Title: Arginase, putative (Tc00.1047053510947.40) in Trypanosoma cruzi

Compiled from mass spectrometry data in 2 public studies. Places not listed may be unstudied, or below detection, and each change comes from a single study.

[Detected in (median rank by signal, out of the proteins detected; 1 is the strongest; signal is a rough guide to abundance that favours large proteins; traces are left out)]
cultured cells	#1000 of 1900 (1 study)
epimastigotes	#2700 of 7500 (1 study)
amastigotes	#2900 of 4700 (1 study)